At5g24460 (Uncharacterized protein) in Arabidopsis thaliana

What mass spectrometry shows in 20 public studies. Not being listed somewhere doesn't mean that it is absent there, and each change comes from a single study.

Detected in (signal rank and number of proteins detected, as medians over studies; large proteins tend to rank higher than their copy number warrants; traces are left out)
- shoot; rank 2000 of 6100 (2 studies, 1300 to 2600)
- root; rank 2500 of 7600 (3 studies, 2100 to 5200)
- leaf epidermis; rank 2000 of 3700 (1 study)
- leaf; rank 2100 of 3700 (3 studies, 1700 to 2700)
- seedling; rank 2700 of 5800 (7 studies, 1500 to 3800)
- whole plant; rank 2900 of 4900 (3 studies, 2100 to 3000)
- seed; rank 4000 of 7800 (1 study)

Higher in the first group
- seeds of Arabidopsis thaliana accession Cvi-0 vs seeds of Arabidopsis thaliana accession Col-0; Cvi-0 vs Col-0, imbibed seeds, monosomal fraction: 2.6× (n=3)
- whole seedlings of Arabidopsis thaliana Col-0 grown 3 days in the dark; 72 h white light vs 0 h (etiolated): 4.6× (n=3)
- Arabidopsis thaliana cell suspension cultures; light-grown vs dark-grown: 2× (n=4)
- Arabidopsis thaliana plants; nitrogen starvation vs control with nitrogen, in atg7 knockout: 3.5× (n=4)
- Arabidopsis thaliana plants; nitrogen starvation vs control with nitrogen, in atg8 nine-gene mutant: 2.1× (n=4)